== vms1 (tRNA endonuclease vms1), Schizosaccharomyces pombe ==

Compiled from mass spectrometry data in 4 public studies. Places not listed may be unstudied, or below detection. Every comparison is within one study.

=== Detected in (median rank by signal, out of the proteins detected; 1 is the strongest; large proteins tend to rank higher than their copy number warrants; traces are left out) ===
  cultured cells  rank 1800 of 3000 (2 studies, 1400 to 2100)

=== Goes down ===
  phosphate-free medium for 8 h vs before starvation — Schizosaccharomyces pombe whole-cell lysates — 1.3-fold
  phosphate starvation for 12 h vs phosphate-replete medium — culture medium of Schizosaccharomyces pombe cells grown in defined synthetic medium for 12 h — 1.8-fold (n=3)